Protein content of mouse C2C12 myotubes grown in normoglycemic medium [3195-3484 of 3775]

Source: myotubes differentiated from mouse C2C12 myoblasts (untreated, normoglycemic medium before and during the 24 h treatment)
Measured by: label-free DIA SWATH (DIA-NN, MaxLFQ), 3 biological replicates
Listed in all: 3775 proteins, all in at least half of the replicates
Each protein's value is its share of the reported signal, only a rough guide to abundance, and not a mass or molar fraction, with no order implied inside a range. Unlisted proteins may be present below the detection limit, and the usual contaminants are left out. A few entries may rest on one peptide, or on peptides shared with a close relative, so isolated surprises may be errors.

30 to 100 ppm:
gene	accession
Abhd6	Q8R2Y0
Acp3	Q8CE08
Acp6	Q8BP40
Acsl5	Q8JZR0
Actn2	Q9JI91
Adam10	O35598
Adam9	Q61072
Akap12	Q9WTQ5
Akap13	E9Q394
Alcam	Q61490
Aldh16a1	Q571I9
Aldh3b1	Q80VQ0
Aldh4a1	Q8CHT0
Aldh5a1	Q8BWF0
Alkbh3	Q8K1E6
Ankrd46	Q8BTZ5
Ap1s1	P61967
Arap1	Q4LDD4
Arhgap17	Q3UIA2
Arhgap22	Q8BL80
Arhgap42	B2RQE8
Arhgef17	Q80U35
Ascc2	Q91WR3
Atg5	Q99J83
Atp1b1	P14094
Baiap2l1	Q9DBJ3
Bcar1	Q61140
Casp8	O89110
Casq1	O09165
Cavin3	Q91VJ2
Cbl	P22682
Ccdc90b	Q8C3X2
Ccdc93	Q7TQK5
Cdc42bpa	Q3UU96
Cdk11b	P24788
Cdk18	Q04899
Cds2	Q99L43
Cisd3	B1AR13
Clcc1	Q99LI2
Cnih4	Q9CX13
Cog1	Q9Z160
Colec12	Q8K4Q8
Commd6	Q3V4B5
Coro2b	Q8BH44
Cox7a2l	Cox7a2l
Cpd	O89001
Cyld	Q80TQ2
Cyth3	O08967
Dcxr	Q91X52
Ddhd2	Q80Y98
Ddrgk1	Q80WW9
Dis3l2	Q8CI75
Dnajb6	O54946
Dym	Q8CHY3
Dynll1	P63168
Echdc1	Q9D9V3
Eci2	Q9WUR2
Eef1akmt1	Q9CY45
Efl1	Q8C0D5
Egfr	Q01279
Ehhadh	Q9DBM2
Elovl1	Q9JLJ5
Eml4	Q3UMY5
Endod1	Q8C522
Ergic2	Q9CR89
Ergic3	Q9CQE7
Exoc1	Q8R3S6
Exosc5	Q9CRA8
Exosc9	Q9JHI7
Fam234a	Q8C0Z1
Fam3c	Q91VU0
Filip1l	Q6P6L0
Flad1	Q8R123
Fnbp1l	Q8K012
Focad	A2AKG8
Fyco1	Q8VDC1
Galnt1	O08912
Gatad2a	Q8CHY6
Gemin5	Q8BX17
Gins2	Q9D600
Gla	P51569
Gnpat	P98192
Gprin3	Q8BWS5
Hddc2	Q3SXD3
Hebp1	Q9R257
Hebp2	Q9WU63
Hid1	Q8R1F6
Hs2st1	Q8R3H7
Igsf3	Q6ZQA6
Ikbkb	O88351
Impa2	Q91UZ5
Ints3	Q7TPD0
Ipo8	Q7TMY7
Itgb3	O54890
Kpna1	Q60960
Krr1	Q8BGA5
Lamtor4	Q8CF66
Lancl2	Q9JJK2
Larp4b	Q6A0A2
Lars2	Q8VDC0
Las1l	A2BE28
Limd1	Q9QXD8
Lipa	Q9Z0M5
Lsg1	Q3UM18
Lsm1	Q8VC85
Lyrm4	Q8K215
Mboat7	Q8CHK3
Mcub	Q810S1
Mgst2	A2RST1
Mrpl10	Q3TBW2
Mrpl11	Q9CQF0
Mrpl39	Q9JKF7
Mrpl41	Q9CQN7
Mrpl43	Q99N89
Mrpl49	Q9CQ40
Mrpl53	Q9D1H8
Mrps18b	Q99N84
Mrps36	Mrps36
Mtnd3	Mtnd3
Naa20	P61600
Nadk2	Q8C5H8
Ncaph	Q8C156
Ncoa5	Q91W39
Nle1	Q8VEJ4
Nmi	O35309
Nol11	Q8BJW5
Nol9	Q3TZX8
Nubp1	Q9R060
Odr4	Q4PJX1
Osbpl11	Q8CI95
Osbpl8	B9EJ86
Osmr	O70458
Otud4	B2RRE7
Paip2	Q9D6V8
Pcbp4	P57724
Pelo	Q80X73
Pi4ka	E9Q3L2
Piezo1	E2JF22
Pik3ca	P42337
Pik3r4	Q8VD65
Pin4	Q9CWW6
Pip4k2a	O70172
Pip4k2c	Q91XU3
Plekho2	Q8K124
Poglut1	Q8BYB9
Pold2	O35654
Polr1c	P52432
Polr2c	P97760
Pomp	Q9CQT5
Ppil4	Q9CXG3
Ppp2r5a	Q6PD03
Prcp	Q7TMR0
Prex2	Q3LAC4
Prorsd1	Q9D820
Psmb9	Psmb9
Pter	Q60866
Ptgs2	Q05769
Pxk	Q8BX57
Qtrt2	B8ZXI1
Rab4b	Q91ZR1
Rabep1	O35551
Rabepk	Q8VCH5
Rabggta	Q9JHK4
Rap2b	P61226
Rbms3	Q8BWL5
Renbp	P82343
Retreg3	Q9CQV4
Rfc3	Q8R323
Rictor	Q6QI06
Ripk1	Q60855
Rmdn3	Q3UJU9
Rpap3	Q9D706
Rpia	P47968
Rraga	Q80X95
Rufy1	Q8BIJ7
Samd9l	Q69Z37
Sardh	Q99LB7
Scrn3	Q3TMH2
Septin6	Q9R1T4
Sestd1	Q80UK0
Sirt2	Q8VDQ8
Slc25a22	Q9D6M3
Slc33a1	Q99J27
Slc44a1	Q6X893
Slc4a10	Q5DTL9
Smarcb1	Q9Z0H3
Smarcc1	P97496
Smarcd3	Q6P9Z1
Spcs1	Q9D958
Spg21	Q9CQC8
Sphk1	Q8CI15
Sting1	Q3TBT3
Stk38	Q91VJ4
Ston2	Q8BZ60
Stx6	Q9JKK1
Stx8	O88983
Tap2	P36371
Tdrd7	Q8K1H1
Tdrkh	Q80VL1
Timm17b	Q9Z0V7
Tle3	Q08122
Tmed3	Q78IS1
Tmem115	Q9WUH1
Tmx2	Q9D710
Tns2	Q8CGB6
Trappc11	B2RXC1
Trex1	Q91XB0
Trim3	Q9R1R2
Trip6	Q9Z1Y4
Tsc22d4	Q9EQN3
Tst	P52196
Tut7	Q5BLK4
Uba1y	P31254
Ubap2	Q91VX2
Ube2l6	Q9QZU9
Ubxn6	Q99PL6
Uckl1	Q91YL3
Utp18	Q5SSI6
Vps16	Q920Q4
Wdr11	Q8K1X1
Wdr12	Q9JJA4
Wdr6	Q99ME2
Zfand6	Q9DCH6
Znf622	Q91VY9

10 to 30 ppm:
gene name	accession
Abcb7	Q61102
Abcd1	P48410
Acot2	Q9QYR9
Aldh1a3	Q9JHW9
Armcx2	Q6A058
Atpaf1	Q811I0
Bag1	Q60739
Bet1l	O35153
Cbwd1	Cbwd1
Comtd1	Q8BIG7
Cyfip2	Q5SQX6
Dnajc25	A2ALW5
Dohh	Q99LN9
Dtnbp1	Q91WZ8
Enpp4	Q8BTJ4
Exosc10	P56960
Exosc6	Q8BTW3
Gas2	P11862
Gtf2f2	Q8R0A0
Gtf3c4	Q8BMQ2
Hbs1l	Q69ZS7
Hdac4	Q6NZM9
Ifi205a	Q8CGE8
Ifi35	Q9D8C4
Irf2bp2	E9Q1P8
Irs1	P35569
Isg20	Q9JL16
Kdelr2	Q9CQM2
Mest	Q07646
Mfn1	Q811U4
Mrps31	Q61733
Mtmr1	Q9Z2C4
Nup188	Q6ZQH8
P3h4	Q8K2B0
Pald1	P70261
Parp10	Q8CIE4
Pcyt1a	P49586
Pdcl	Q9DBX2
Pds5a	Q6A026
Pfn2	Q9JJV2
Pik3r1	P26450
Prrx1	P63013
Pycr1	Q922W5
Rabgef1	Q9JM13
Rftn2	Q8CHX7
Rock1	P70335
S100a1	P56565
Slc7a6os	Q7TPE5
Slc9a3r2	Slc9a3r2
Smarcd2	Q99JR8
Sp100	O35892
Srp19	Q9D7A6
Stk39	Q9Z1W9
Sumo2	P61957
Thada	A8C756
Tnip1	Q9WUU8
Toe1	Q9D2E2
Trappc12	Q8K2L8
Trim16	Q99PP9
Trim63	Q38HM4
Trio	Q0KL02
Triobp	Q99KW3
Vkorc1l1	Q6TEK5
Wdr37	Q8CBE3
Zc2hc1a	Q8BJH1
Znf706	Q9D115